# ubiU Ubiquinone biosynthesis protein UbiU, Escherichia coli

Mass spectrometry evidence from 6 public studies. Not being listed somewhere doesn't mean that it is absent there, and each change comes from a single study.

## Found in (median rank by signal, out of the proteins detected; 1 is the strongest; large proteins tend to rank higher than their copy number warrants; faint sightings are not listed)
cultured cells	rank 1400 of 2200 (3 studies, 1300 to 1400)

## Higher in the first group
nitroxoline-resistant mutant M1 vs wild type [Escherichia coli ATCC 25922 grown to early stationary phase in Mueller-Hinton broth]: 2x (n=4)
nitroxoline-resistant mutant M7 vs wild type [Escherichia coli ATCC 25922 grown to early stationary phase in Mueller-Hinton broth]: 1.6x (n=4)
nitroxoline-resistant mutant M10 vs wild type [Escherichia coli ATCC 25922 grown to early stationary phase in Mueller-Hinton broth]: 2.7x (n=4)
tusA deletion vs wild type [Escherichia coli BW25113 cells grown anaerobically in LB with nitrate]: 3.7x (n=3)
mnmA deletion vs wild type [Escherichia coli BW25113 cells grown anaerobically in LB with nitrate]: 2.5x (n=3)

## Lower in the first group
ssrA deletion vs wild type, mid-log in LB [Escherichia coli BW25113 cultures]: 1.7x (n=3)
aerobic vs anaerobic growth, wild type [uropathogenic Escherichia coli CFT073 cells grown in MOPS glucose minimal medium]: 150x (n=3)
aerobic vs anaerobic growth, wild type [Escherichia coli K-12 MG1655 cells grown in MOPS glucose minimal medium]: 120x (n=3)
2,2'-dipyridyl (iron chelation) vs no chelator, in tusA deletion [Escherichia coli BW25113 cells grown anaerobically in LB with nitrate]: 4.7x (n=3)